# PARVA (Parvin alpha) in Bos taurus [F6QTA8]

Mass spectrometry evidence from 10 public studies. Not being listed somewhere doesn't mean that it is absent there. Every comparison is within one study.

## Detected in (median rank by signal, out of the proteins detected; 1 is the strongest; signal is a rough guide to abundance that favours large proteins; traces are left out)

  kidney	rank 540 of 5200 (1 study)
  submandibular gland	rank 460 of 3100 (1 study)
  granulosa cells	rank 650 of 4100 (1 study)
  myoblasts	rank 820 of 4800 (1 study)
  MDBK cells	rank 780 of 3100 (1 study)
  MDBK cells (Bos taurus with Caprine alphaherpesvirus 1)	rank 840 of 3100 (1 study)
  testis	rank 1300 of 4400 (1 study)
  arcuate nucleus	rank 1300 of 4300 (1 study)
  corpus luteum	rank 1000 of 1700 (1 study)
  anterior pituitary	rank 2100 of 3800 (1 study)
  rumen epithelium	rank 2000 of 3000 (1 study)